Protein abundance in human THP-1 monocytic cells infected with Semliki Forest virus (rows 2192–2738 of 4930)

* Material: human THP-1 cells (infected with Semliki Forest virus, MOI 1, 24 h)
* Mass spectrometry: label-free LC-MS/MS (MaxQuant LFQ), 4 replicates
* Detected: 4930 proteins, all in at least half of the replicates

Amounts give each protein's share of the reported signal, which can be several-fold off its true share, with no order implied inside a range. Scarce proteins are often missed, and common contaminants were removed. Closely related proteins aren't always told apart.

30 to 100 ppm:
gene	description
AAAS	Aladin
AACS	Acetoacetyl-CoA synthetase
AAMP	Angio-associated migratory cell protein
ABHD16A	Phosphatidylserine lipase ABHD16A
ABR	Active breakpoint cluster region-related protein
ABRAXAS2	BRISC complex subunit Abraxas 2
ACO1	Cytoplasmic aconitate hydratase
ACOT9	Acyl-coenzyme A thioesterase 9, mitochondrial
ACOX3	Peroxisomal acyl-coenzyme A oxidase 3
ACSL1	Long-chain-fatty-acid--CoA ligase 1
ADD1	Alpha-adducin
ADISSP	Adipose-secreted signaling protein
AGA	N(4)-(beta-N-acetylglucosaminyl)-L-asparaginase
AGO2	Protein argonaute-2
AIF1	Allograft inflammatory factor 1
ALDH1B1	Aldehyde dehydrogenase X, mitochondrial
ANO6	Anoctamin-6
ARAF	Serine/threonine-protein kinase A-Raf
ARAP1	Arf-GAP with Rho-GAP domain, ANK repeat and PH domain-containing protein 1
ARGLU1	Arginine and glutamate-rich protein 1
ARHGEF7	Rho guanine nucleotide exchange factor 7
ARL1	ADP-ribosylation factor-like protein 1
ARMC6	Armadillo repeat-containing protein 6
ARMC8	Armadillo repeat-containing protein 8
ARPC5L	Actin-related protein 2/3 complex subunit 5-like protein
ATP6V1F	V-type proton ATPase subunit F
AUP1	Lipid droplet-regulating VLDL assembly factor AUP1
BMI1	Polycomb complex protein BMI-1
BPNT2	Golgi-resident adenosine 3',5'-bisphosphate 3'-phosphatase
BRAT1	Integrator complex assembly factor BRAT1
BROX	BRO1 domain-containing protein BROX
BUD31	Protein BUD31 homolog
C8orf33	UPF0488 protein C8orf33
CCDC124	Coiled-coil domain-containing protein 124
CCDC22	Coiled-coil domain-containing protein 22
CCDC6	Coiled-coil domain-containing protein 6
CDC73	Parafibromin
CDKN2AIP	CDKN2A-interacting protein
CDKN2C	Cyclin-dependent kinase 4 inhibitor C
CELF1	CUGBP Elav-like family member 1
CEP170	Centrosomal protein of 170 kDa
CFAP20	Cilia- and flagella-associated protein 20
CHAF1B	Chromatin assembly factor 1 subunit B
CHCHD2/CHCHD2P9	Coiled-coil-helix-coiled-coil-helix domain-containing protein 2
CHI3L1	Chitinase-3-like protein 1
CHMP7	Charged multivesicular body protein 7
CIAO1	Probable cytosolic iron-sulfur protein assembly protein CIAO1
CKAP4	Cytoskeleton-associated protein 4
CLNS1A	Methylosome subunit pICln
CNOT2	CCR4-NOT transcription complex subunit 2
CNOT7	CCR4-NOT transcription complex subunit 7
COL6A1	Collagen alpha-1(VI) chain
CREG1	Protein CREG1
CRYZ	Quinone oxidoreductase
CTBP2	C-terminal-binding protein 2
CTDP1	RNA polymerase II subunit A C-terminal domain phosphatase
CTDSPL2	CTD small phosphatase-like protein 2
CTR9	RNA polymerase-associated protein CTR9 homolog
CTSB	Cathepsin B
CTSZ	Cathepsin Z
CUL4B	Cullin-4B
CUL5	Cullin-5
CUTA	Protein CutA
CWC22	Pre-mRNA-splicing factor CWC22 homolog
CYB5R1	NADH-cytochrome b5 reductase 1
DCAF8	DDB1- and CUL4-associated factor 8
DCTN3	Dynactin subunit 3
DCTPP1	dCTP pyrophosphatase 1
DDI2	Protein DDI1 homolog 2
DDRGK1	DDRGK domain-containing protein 1
DECR2	Peroxisomal 2,4-dienoyl-CoA reductase [(3E)-enoyl-CoA-producing]
DENND4A	C-myc promoter-binding protein
DHCR24	Delta(24)-sterol reductase
DHODH	Dihydroorotate dehydrogenase (quinone), mitochondrial
DHTKD1	2-oxoadipate dehydrogenase complex component E1
DIDO1	Death-inducer obliterator 1
DNAJC5	DnaJ homolog subfamily C member 5
DOCK11	Dedicator of cytokinesis protein 11
DR1	Protein Dr1
DST	Dystonin
DUS3L	tRNA-dihydrouridine(47) synthase [NAD(P)(+)]-like
DYNLRB1/DYNLRB2	Dynein light chain roadblock-type 1
ECM1	Extracellular matrix protein 1
EIF4EBP1	Eukaryotic translation initiation factor 4E-binding protein 1
EVL	Ena/VASP-like protein
EXOC4	Exocyst complex component 4
EXOSC3	Exosome complex component RRP40
EXOSC4	Exosome complex component RRP41
EXOSC6	Exosome complex component MTR3
EXOSC7	Exosome complex component RRP42
FADS2	Acyl-CoA 6-desaturase
FAM114A2	Protein FAM114A2
FAM98A	Protein FAM98A
FBP1	Fructose-1,6-bisphosphatase 1
FBXO6	F-box only protein 6
FIP1L1	Pre-mRNA 3'-end-processing factor FIP1
FN1	Fibronectin
FNTA	Protein farnesyltransferase/geranylgeranyltransferase type-1 subunit alpha
FOCAD	Focadhesin
GALM	Galactose mutarotase
GCDH	Glutaryl-CoA dehydrogenase, mitochondrial
GDI1	Rab GDP dissociation inhibitor alpha
GEMIN4	Gem-associated protein 4
GIT1	ARF GTPase-activating protein GIT1
GM2A	Ganglioside GM2 activator
GMFB	Glia maturation factor beta
GNG10/DNAJC25	Guanine nucleotide-binding protein G(I)/G(S)/G(O) subunit gamma-10
GNPAT	Dihydroxyacetone phosphate acyltransferase
GNPDA1	Glucosamine-6-phosphate deaminase 1
GNS	N-acetylglucosamine-6-sulfatase
GOLGA6L9/GOLGA6L10/GOLGA6L4/…	Golgin subfamily A member 6-like protein 9
GRWD1	Glutamate-rich WD repeat-containing protein 1
GTF2B	Transcription initiation factor IIB
GTSF1	Gametocyte-specific factor 1
HAGH	Hydroxyacylglutathione hydrolase, mitochondrial
HCCS	Holocytochrome c-type synthase
HDDC2	5'-deoxynucleotidase HDDC2
HMGCL	Hydroxymethylglutaryl-CoA lyase, mitochondrial
HTATIP2	Protein HTATIP2
IK	Protein Red
INTS1	Integrator complex subunit 1
INTS3	Integrator complex subunit 3
ITGAL	Integrin alpha-L
KDM4A	Lysine-specific demethylase 4A
KIF15	Kinesin-like protein KIF15
KTI12	Protein KTI12 homolog
LAMTOR2	Ragulator complex protein LAMTOR2
LARS2	Leucine--tRNA ligase, mitochondrial
LAS1L	Ribosomal biogenesis protein LAS1L
LEMD2	LEM domain-containing protein 2
LGALS8	Galectin-8
LIG3	DNA ligase 3
LIMS1	LIM and senescent cell antigen-like-containing domain protein 1
LPCAT2	Lysophosphatidylcholine acyltransferase 2
MAD1L1	Mitotic spindle assembly checkpoint protein MAD1
MAD2L1	Mitotic spindle assembly checkpoint protein MAD2A
MAPRE2	Microtubule-associated protein RP/EB family member 2
ME1	NADP-dependent malic enzyme
MED6	Mediator of RNA polymerase II transcription subunit 6
METTL13	eEF1A lysine and N-terminal methyltransferase
MGST1	Microsomal glutathione S-transferase 1
MMAB	Corrinoid adenosyltransferase MMAB
MON2	Protein MON2 homolog
MPC2	Mitochondrial pyruvate carrier 2
MPP1	55 kDa erythrocyte membrane protein
MRPL14	Large ribosomal subunit protein uL14m
MRPL18	Large ribosomal subunit protein uL18m
MRPL19	Large ribosomal subunit protein bL19m
MRPL23	Large ribosomal subunit protein uL23m
MRPL24	Large ribosomal subunit protein uL24m
MRPL49	Large ribosomal subunit protein mL49
MRPS18B	Small ribosomal subunit protein mS40
MRPS2	Small ribosomal subunit protein uS2m
MTCH1	Mitochondrial carrier homolog 1
MTX1	Metaxin-1
MYO6	Unconventional myosin-VI
NCBP2	Nuclear cap-binding protein subunit 2
NDUFA7	NADH dehydrogenase [ubiquinone] 1 alpha subcomplex subunit 7
NDUFB4	NADH dehydrogenase [ubiquinone] 1 beta subcomplex subunit 4
NDUFB7	NADH dehydrogenase [ubiquinone] 1 beta subcomplex subunit 7
NDUFS7	NADH dehydrogenase [ubiquinone] iron-sulfur protein 7, mitochondrial
NDUFS8	NADH dehydrogenase [ubiquinone] iron-sulfur protein 8, mitochondrial
NFU1	NFU1 iron-sulfur cluster scaffold homolog, mitochondrial
NHP2	H/ACA ribonucleoprotein complex subunit 2
NIPSNAP1	Protein NipSnap homolog 1
NOC3L	Nucleolar complex protein 3 homolog
NOL11	Nucleolar protein 11
NOP16	Nucleolar protein 16
NOSIP	Nitric oxide synthase-interacting protein
NSFL1C	NSFL1 cofactor p47
NUDCD2	NudC domain-containing protein 2
NUDT2	Bis(5'-nucleosyl)-tetraphosphatase [asymmetrical]
NUDT3	Diphosphoinositol polyphosphate phosphohydrolase 1
NUP188	Nucleoporin NUP188
OVCA2	Esterase OVCA2
PDAP1	28 kDa heat- and acid-stable phosphoprotein
PDCL3	Phosducin-like protein 3
PDLIM2	PDZ and LIM domain protein 2
PELO	Protein pelota homolog
PGM3	Phosphoacetylglucosamine mutase
PICALM	Phosphatidylinositol-binding clathrin assembly protein
PIGS	GPI-anchor transamidase component PIGS
PIK3CD	Phosphatidylinositol 4,5-bisphosphate 3-kinase catalytic subunit delta isoform
PIK3R1	Phosphatidylinositol 3-kinase regulatory subunit alpha
PIK3R4	Phosphoinositide 3-kinase regulatory subunit 4
PIR	Pirin
PITPNA	Phosphatidylinositol transfer protein alpha isoform
PLS3	Plastin-3
POLD3	DNA polymerase delta subunit 3
POLE3	DNA polymerase epsilon subunit 3
POLR2C	DNA-directed RNA polymerase II subunit RPB3
PPME1	Protein phosphatase methylesterase 1
PPP1R9B	Neurabin-2
PPP4R3A	Serine/threonine-protein phosphatase 4 regulatory subunit 3A
PRIM1	DNA primase small subunit
PRIM2	DNA primase large subunit
PRKRA	Interferon-inducible double-stranded RNA-dependent protein kinase activator A
PRPS2	Ribose-phosphate pyrophosphokinase 2
PSPH	Phosphoserine phosphatase
PTPA	Serine/threonine-protein phosphatase 2A activator
PYCR3	Pyrroline-5-carboxylate reductase 3
RAB11FIP1	Rab11 family-interacting protein 1
RAB13	Ras-related protein Rab-13
RALA	Ras-related protein Ral-A
RAP1A	Ras-related protein Rap-1A
RBM26	RNA-binding protein 26
RCN2	Reticulocalbin-2
RIC8A	Chaperone Ric-8A
RMC1	Regulator of MON1-CCZ1 complex
RNASEH2C	Ribonuclease H2 subunit C
RNF114	E3 ubiquitin-protein ligase RNF114
RNGTT	mRNA-capping enzyme
RRAGC/RRAGD	Ras-related GTP-binding protein C
RRM2	Ribonucleoside-diphosphate reductase subunit M2
RTCA	RNA 3'-terminal phosphate cyclase
RUNX2	Runt-related transcription factor 2
SAFB2	Scaffold attachment factor B2
SAR1B	Small COPII coat GTPase SAR1B
SCAMP2	Secretory carrier-associated membrane protein 2
SEC24A	Protein transport protein Sec24A
SEC62	Translocation protein SEC62
SEPHS1	Selenide, water dikinase 1
SF3B6	Splicing factor 3B subunit 6
SH3GLB1	Endophilin-B1
SHOC2	Leucine-rich repeat protein SHOC-2
SLC4A1AP	Kanadaptin
SMARCB1	SWI/SNF-related matrix-associated actin-dependent regulator of chromatin subfamily B member 1
SMNDC1	Survival of motor neuron-related-splicing factor 30
SMS	Spermine synthase
SNX9	Sorting nexin-9
SPART	Spartin
SPTLC1	Serine palmitoyltransferase 1
SRCAP	Helicase SRCAP
SREK1	Splicing regulatory glutamine/lysine-rich protein 1
SRP19	Signal recognition particle 19 kDa protein
STAU2	Double-stranded RNA-binding protein Staufen homolog 2
STX7	Syntaxin-7
SUMO1	Small ubiquitin-related modifier 1
SYNE3	Nesprin-3
TACO1	Translational activator of cytochrome c oxidase 1
TAP2	Antigen peptide transporter 2
TATDN1	Deoxyribonuclease TATDN1
TEX10	Testis-expressed protein 10
TFB2M	Dimethyladenosine transferase 2, mitochondrial
THOC6	THO complex subunit 6
THOC7	THO complex subunit 7
TIMM13	Mitochondrial import inner membrane translocase subunit Tim13
TIMM9	Mitochondrial import inner membrane translocase subunit Tim9
TM9SF3	Transmembrane 9 superfamily member 3
TMEM70	Transmembrane protein 70, mitochondrial
TPP1	Tripeptidyl-peptidase 1
TRIM56	E3 ubiquitin-protein ligase TRIM56
TRIR	Telomerase RNA component interacting RNase
TRMT112	Multifunctional methyltransferase subunit TRM112-like protein
UBA3	NEDD8-activating enzyme E1 catalytic subunit
UBAP2	Ubiquitin-associated protein 2
UBE2Q1	Ubiquitin-conjugating enzyme E2 Q1
UFD1	Ubiquitin recognition factor in ER-associated degradation protein 1
USP48	Ubiquitin carboxyl-terminal hydrolase 48
USP8	Ubiquitin carboxyl-terminal hydrolase 8
UTP14A	U3 small nucleolar RNA-associated protein 14 homolog A
VPS25	Vacuolar protein-sorting-associated protein 25
WASHC5	WASH complex subunit 5
WDR74	WD repeat-containing protein 74
WDR75	WD repeat-containing protein 75
WIPF1	WAS/WASL-interacting protein family member 1
WRN	Bifunctional 3'-5' exonuclease/ATP-dependent helicase WRN
XRCC1	DNA repair protein XRCC1
YKT6	Synaptobrevin homolog YKT6
ZCCHC8	Zinc finger CCHC domain-containing protein 8
ZNF512	Zinc finger protein 512
ZNG1A/ZNG1C/ZNG1B/…	Zinc-regulated GTPase metalloprotein activator 1A

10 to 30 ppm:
symbol	name
ABCF3	ATP-binding cassette sub-family F member 3
ABHD12	Lysophosphatidylserine lipase ABHD12
ACADSB	Short/branched chain specific acyl-CoA dehydrogenase, mitochondrial
ACOT8	Acyl-coenzyme A thioesterase 8
ADGRE5	Adhesion G protein-coupled receptor E5
AGK	Acylglycerol kinase, mitochondrial
AGL	Glycogen debranching enzyme
AGMAT	Guanidino acid hydrolase, mitochondrial
AKAP1	A-kinase anchor protein 1, mitochondrial
ALCAM	CD166 antigen
ALDH3A2	Aldehyde dehydrogenase family 3 member A2
ANKRD44	Serine/threonine-protein phosphatase 6 regulatory ankyrin repeat subunit B
APOBEC3C	DNA dC->dU-editing enzyme APOBEC-3C
ARF6	ADP-ribosylation factor 6
ARFGAP2	ADP-ribosylation factor GTPase-activating protein 2
ARHGAP15	Rho GTPase-activating protein 15
ARL8A	ADP-ribosylation factor-like protein 8A
ARMT1	Damage-control phosphatase ARMT1
ASF1A	Histone chaperone ASF1A
ATP6AP1	V-type proton ATPase subunit S1
BABAM1	BRISC and BRCA1-A complex member 1
BACC1	BPTF-associated chromatin complex component 1
BAG1	BAG family molecular chaperone regulator 1
BAK1	Bcl-2 homologous antagonist/killer
BRI3BP	BRI3-binding protein
BST1	ADP-ribosyl cyclase/cyclic ADP-ribose hydrolase 2
CCDC134	Coiled-coil domain-containing protein 134
CCDC25	Coiled-coil domain-containing protein 25
CCDC51	Mitochondrial potassium channel
CCDC86	Coiled-coil domain-containing protein 86
CCDC93	Coiled-coil domain-containing protein 93
CD68	Macrosialin
CD70	CD70 antigen
CD74	HLA class II histocompatibility antigen gamma chain
CD99	CD99 antigen
CDC16	Cell division cycle protein 16 homolog
CDC23	Cell division cycle protein 23 homolog
CDK5	Cyclin-dependent kinase 5
CEBPA	CCAAT/enhancer-binding protein alpha
CEPT1	Choline/ethanolaminephosphotransferase 1
CHD1	Chromodomain-helicase-DNA-binding protein 1
CHD1L	Chromodomain-helicase-DNA-binding protein 1-like
CHMP2A	Charged multivesicular body protein 2a
CIRBP	Cold-inducible RNA-binding protein
CMTR1	Cap-specific mRNA (nucleoside-2'-O-)-methyltransferase 1
CNOT3	CCR4-NOT transcription complex subunit 3
COMMD10	COMM domain-containing protein 10
CRAT	Carnitine O-acetyltransferase
CTNNA1	Catenin alpha-1
CUTC	Copper homeostasis protein cutC homolog
DAP	Death-associated protein 1
DCAF7	DDB1- and CUL4-associated factor 7
DCTD	Deoxycytidylate deaminase
DCTN4	Dynactin subunit 4
DCUN1D1	DCN1-like protein 1
DCUN1D5	DCN1-like protein 5
DDX10	Probable ATP-dependent RNA helicase DDX10
DDX56	Probable ATP-dependent RNA helicase DDX56
DENND10/DENND10P1	DENN domain-containing protein 10
DHPS	Deoxyhypusine synthase
DHX16	Pre-mRNA-splicing factor ATP-dependent RNA helicase DHX16
DHX38	Pre-mRNA-splicing factor ATP-dependent RNA helicase PRP16
DIABLO	Diablo IAP-binding mitochondrial protein
DIAPH2	Protein diaphanous homolog 2
DIMT1	Dimethyladenosine transferase
DNAJC2	DnaJ homolog subfamily C member 2
DNM1	Dynamin-1
DOCK10	Dedicator of cytokinesis protein 10
DOK2	Docking protein 2
DRAP1	Dr1-associated corepressor
DYNC1LI2	Cytoplasmic dynein 1 light intermediate chain 2
EBP	3-beta-hydroxysteroid-Delta(8),Delta(7)-isomerase
EED	Polycomb protein EED
EEFSEC	Selenocysteine-specific elongation factor
EHHADH	Peroxisomal bifunctional enzyme
EHMT1	Histone-lysine N-methyltransferase EHMT1
EIPR1	EARP and GARP complex-interacting protein 1
ELOVL1	Very long chain fatty acid elongase 1
ELP2	Elongator complex protein 2
EML2	Echinoderm microtubule-associated protein-like 2
ENOPH1	Enolase-phosphatase E1
EPN1	Epsin-1
EXOC1	Exocyst complex component 1
EXOSC5	Exosome complex component RRP46
FAR1	Fatty acyl-CoA reductase 1
FBXL12	F-box/LRR-repeat protein 12
FBXO4	F-box only protein 4
FCGR1BP/FCGR1A	Putative high affinity immunoglobulin gamma Fc receptor IB
FDXR	NADPH:adrenodoxin oxidoreductase, mitochondrial
FECH	Ferrochelatase, mitochondrial
FLOT2	Flotillin-2
FMR1	Fragile X messenger ribonucleoprotein 1
FXR2	RNA-binding protein FXR2
GGPS1	Geranylgeranyl pyrophosphate synthase
GID8	Glucose-induced degradation protein 8 homolog
GLB1	Beta-galactosidase
GLRX5	Glutaredoxin-related protein 5, mitochondrial
GNAS	Guanine nucleotide-binding protein G(s) subunit alpha isoforms short
GNB4	Guanine nucleotide-binding protein subunit beta-4
GOT1	Aspartate aminotransferase, cytoplasmic
GPD1L	Glycerol-3-phosphate dehydrogenase 1-like protein
GTF2F2	General transcription factor IIF subunit 2
GTF3C4	General transcription factor 3C polypeptide 4
GTPBP10	GTP-binding protein 10
GUSB	Beta-glucuronidase
HCK	Tyrosine-protein kinase HCK
HERC4	Probable E3 ubiquitin-protein ligase HERC4
HIBADH	3-hydroxyisobutyrate dehydrogenase, mitochondrial
HIGD1A	HIG1 domain family member 1A, mitochondrial
HINT2	Adenosine 5'-monophosphoramidase HINT2
IGBP1	Immunoglobulin-binding protein 1
IKBIP	Inhibitor of nuclear factor kappa-B kinase-interacting protein
IKZF1	DNA-binding protein Ikaros
ISOC1	Isochorismatase domain-containing protein 1
JMJD1C	Probable JmjC domain-containing histone demethylation protein 2C
KAT7	Histone acetyltransferase KAT7
KPNA1	Importin subunit alpha-5
KRI1	Protein KRI1 homolog
KYAT3	Kynurenine--oxoglutarate transaminase 3
LGALS3	Galectin-3
LLPH	Protein LLP homolog
LPP	Lipoma-preferred partner
LRRC40	Leucine-rich repeat-containing protein 40
LSM12	Protein LSM12
LYPLAL1	Lysophospholipase-like protein 1
LZIC	Protein LZIC
MAGT1	Dolichyl-diphosphooligosaccharide--protein glycosyltransferase subunit MAGT1
MAPKAPK3	MAP kinase-activated protein kinase 3
MAZ	Myc-associated zinc finger protein
MCAT	Malonyl-CoA-acyl carrier protein transacylase, mitochondrial
MCEMP1	Mast cell-expressed membrane protein 1
MFAP1	Microfibrillar-associated protein 1
MFN2	Mitofusin-2
MGAT2	Alpha-1,6-mannosyl-glycoprotein 2-beta-N-acetylglucosaminyltransferase
MRPL16	Large ribosomal subunit protein uL16m
MRPL17	Large ribosomal subunit protein bL17m
MRPL2	Large ribosomal subunit protein uL2m
MRPL20	Large ribosomal subunit protein bL20m
MRPL27	Large ribosomal subunit protein bL27m
MRPL58	Large ribosomal subunit protein mL62
MRPS12	Small ribosomal subunit protein uS12m
MRPS16	Small ribosomal subunit protein bS16m
MRPS17	Small ribosomal subunit protein uS17m
MRPS25	Small ribosomal subunit protein mS25
MRPS31	Small ribosomal subunit protein mS31
MSRA	Mitochondrial peptide methionine sulfoxide reductase
MSTO1	Protein misato homolog 1
MT-CO3	Cytochrome c oxidase subunit 3
MTA1	Metastasis-associated protein MTA1
MX1	Interferon-induced GTP-binding protein Mx1
MYG1	MYG1 exonuclease
NAGK	N-acetyl-D-glucosamine kinase
NAPG	Gamma-soluble NSF attachment protein
NCAPG2	Condensin-2 complex subunit G2
NCF1C/NCF1/NCF1B	Putative neutrophil cytosol factor 1C
NDUFA11	NADH dehydrogenase [ubiquinone] 1 alpha subcomplex subunit 11
NDUFA2	NADH dehydrogenase [ubiquinone] 1 alpha subcomplex subunit 2
NDUFAF2	NADH dehydrogenase [ubiquinone] 1 alpha subcomplex assembly factor 2
NDUFB3	NADH dehydrogenase [ubiquinone] 1 beta subcomplex subunit 3
NDUFB5	NADH dehydrogenase [ubiquinone] 1 beta subcomplex subunit 5, mitochondrial
NDUFS4	NADH dehydrogenase [ubiquinone] iron-sulfur protein 4, mitochondrial
NEK7	Serine/threonine-protein kinase Nek7
NELFCD	Negative elongation factor C/D
NENF	Neudesin
NIF3L1	NIF3-like protein 1
NIP7	60S ribosome subunit biogenesis protein NIP7 homolog
NMD3	60S ribosomal export protein NMD3
NOP10	H/ACA ribonucleoprotein complex subunit 3
NOP14	Nucleolar protein 14
NPTN	Neuroplastin
NT5C2	Cytosolic purine 5'-nucleotidase
NUSAP1	Nucleolar and spindle-associated protein 1
NXF1	Nuclear RNA export factor 1
OTUD4	OTU domain-containing protein 4
PAF1	RNA polymerase II-associated factor 1 homolog
PAIP2	Polyadenylate-binding protein-interacting protein 2
PEPD	Xaa-Pro dipeptidase
PEX14	Peroxisomal membrane protein PEX14
PI4KB	Phosphatidylinositol 4-kinase beta
PIGT	GPI-anchor transamidase component PIGT
PITHD1	PITH domain-containing protein 1
PLA2G4A	Cytosolic phospholipase A2
PLCB3	1-phosphatidylinositol 4,5-bisphosphate phosphodiesterase beta-3
PMM2	Phosphomannomutase 2
POLR1F	DNA-directed RNA polymerase I subunit RPA43
PPAN	Suppressor of SWI4 1 homolog
PPIL3	Peptidyl-prolyl cis-trans isomerase-like 3
PPIL4	Peptidyl-prolyl cis-trans isomerase-like 4
PPM1B	Protein phosphatase 1B
PPP1R10	Serine/threonine-protein phosphatase 1 regulatory subunit 10
PREX1	Phosphatidylinositol 3,4,5-trisphosphate-dependent Rac exchanger 1 protein
PRKAA1	5'-AMP-activated protein kinase catalytic subunit alpha-1
PRPSAP2	Phosphoribosyl pyrophosphate synthase-associated protein 2
PSD4	PH and SEC7 domain-containing protein 4
PSME3IP1	PSME3-interacting protein
PTPRJ	Receptor-type tyrosine-protein phosphatase eta
PUS7	Pseudouridylate synthase 7 homolog
QDPR	Dihydropteridine reductase
RAB32	Ras-related protein Rab-32
RABGAP1L	Rab GTPase-activating protein 1-like
RBBP5	Retinoblastoma-binding protein 5
RDH13	Retinol dehydrogenase 13
REEP5	Receptor expression-enhancing protein 5
RFC1	Replication factor C subunit 1
RGPD3/RGPD4	RanBP2-like and GRIP domain-containing protein 3
RIDA	2-iminobutanoate/2-iminopropanoate deaminase
RMDN3	Regulator of microtubule dynamics protein 3
RPUSD2	Pseudouridylate synthase RPUSD2
RRP7A	Ribosomal RNA-processing protein 7 homolog A
SAAL1	Protein SAAL1
SAMD9	Sterile alpha motif domain-containing protein 9
SCAF8	SR-related and CTD-associated factor 8
SEPTIN8	Septin-8
SETDB1	Histone-lysine N-methyltransferase SETDB1
SH3GL1	Endophilin-A2
SHC1	SHC-transforming protein 1
SLC27A2	Long-chain fatty acid transport protein 2
SMAD5/SMAD1	Mothers against decapentaplegic homolog 5
SMYD3	Histone-lysine N-methyltransferase SMYD3
SNRPE	Small nuclear ribonucleoprotein E
SNX1	Sorting nexin-1
SNX12	Sorting nexin-12
SPAST	Spastin
SPCS1	Signal peptidase complex subunit 1
SPECC1	Cytospin-B
SRA1	Steroid receptor RNA activator 1
SSU72	RNA polymerase II subunit A C-terminal domain phosphatase SSU72
STT3B	Dolichyl-diphosphooligosaccharide--protein glycosyltransferase subunit STT3B
SUGP2	SURP and G-patch domain-containing protein 2
SUPV3L1	ATP-dependent RNA helicase SUPV3L1, mitochondrial
SZRD1	SUZ RNA-binding domain-containing
TACC3	Transforming acidic coiled-coil-containing protein 3
TBC1D15	TBC1 domain family member 15
TBC1D5	TBC1 domain family member 5
TCF25	Ribosome quality control complex subunit TCF25
TERF2IP	Telomeric repeat-binding factor 2-interacting protein 1
THBD	Thrombomodulin
TIA1	Cytotoxic granule associated RNA binding protein TIA1
TMEM30A	Cell cycle control protein 50A
TOR1AIP2	Torsin-1A-interacting protein 2
TP53RK	EKC/KEOPS complex subunit TP53RK
TPM2	Tropomyosin beta chain
TPMT	Thiopurine S-methyltransferase
TRAPPC11	Trafficking protein particle complex subunit 11
TRIT1	tRNA dimethylallyltransferase
TRMT1L	tRNA (guanine(27)-N(2))-dimethyltransferase
TSG101	Tumor susceptibility gene 101 protein
TWF1	Twinfilin-1
TXNDC9	Thioredoxin domain-containing protein 9
UBA5	Ubiquitin-like modifier-activating enzyme 5
UBE2O	(E3-independent) E2 ubiquitin-conjugating enzyme
UBE2Z	Ubiquitin-conjugating enzyme E2 Z
UBE3C	Ubiquitin-protein ligase E3C
UBE4B	Ubiquitin conjugation factor E4 B
UFM1	Ubiquitin-fold modifier 1
UHRF2	E3 ubiquitin-protein ligase UHRF2
USP19	Ubiquitin carboxyl-terminal hydrolase 19
UTP3	Something about silencing protein 10
VAMP3/VAMP2	Vesicle-associated membrane protein 3
VAMP7	Vesicle-associated membrane protein 7
VAPB	Vesicle-associated membrane protein-associated protein B/C
VPS11	Vacuolar protein sorting-associated protein 11 homolog
VPS16	Vacuolar protein sorting-associated protein 16 homolog
VPS33B	Vacuolar protein sorting-associated protein 33B
VPS35L	VPS35 endosomal protein-sorting factor-like
VPS4A	Vacuolar protein sorting-associated protein 4A
VPS52	Vacuolar protein sorting-associated protein 52 homolog
WAC	WW domain-containing adapter protein with coiled-coil
WASF2	Actin-binding protein WASF2
WDR55	WD repeat-containing protein 55
XPO4	Exportin-4
YTHDC1	YTH domain-containing protein 1
ZBTB7B	Zinc finger and BTB domain-containing protein 7B
ZC3HC1	Zinc finger C3HC-type protein 1
ZNF148	Zinc finger protein 148